Vitis vinifera Elongation factor Tu (VIT_14s0066g00220)

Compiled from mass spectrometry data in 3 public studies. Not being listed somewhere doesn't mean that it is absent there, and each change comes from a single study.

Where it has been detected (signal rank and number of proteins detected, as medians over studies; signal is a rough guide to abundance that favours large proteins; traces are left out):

• leaf (Vitis vinifera with Grapevine red blotch virus); rank 150 of 3000 (1 study)
• leaf; rank 150 of 2900 (1 study)
• young leaf (Vitis vinifera with Grapevine red blotch virus); rank 180 of 2400 (1 study)
• young leaf; rank 190 of 2400 (1 study)
• leaf petiole (Vitis vinifera with Grapevine red blotch virus); rank 510 of 4000 (1 study)
• berry mesocarp; rank 350 of 1400 (1 study)
• leaf petiole; rank 600 of 3900 (1 study)
• berry skin; rank 670 of 1000 (1 study)

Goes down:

• veraison vs pre-veraison — berry mesocarp of Niagara Rosada grapevine — 5.7× (n=3)
• post-veraison vs pre-veraison — berry mesocarp of Niagara Rosada grapevine — 21× (n=3)
• post-veraison vs veraison — berry mesocarp of Niagara Rosada grapevine — 3.4× (n=3)